Pimeloyl-[acyl-carrier protein] methyl ester esterase (bioH) in Escherichia coli

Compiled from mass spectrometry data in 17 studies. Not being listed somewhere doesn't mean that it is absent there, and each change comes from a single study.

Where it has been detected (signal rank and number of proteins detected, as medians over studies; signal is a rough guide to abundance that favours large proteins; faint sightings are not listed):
cultured cells [no. 1300 of 2200 (15 studies, middle half 1100 to 1400)]
cultured cells (Escherichia coli with Escherichia virus T7) [no. 1400 of 2700 (1 study)]

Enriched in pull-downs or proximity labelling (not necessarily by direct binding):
phosphohistidine analog probe pull-down vs methyl control probe pull-down, in photoaffinity probe streptavidin pull-downs from Escherichia coli K-12 lysate: quantified only in pHis analog probe (n=3)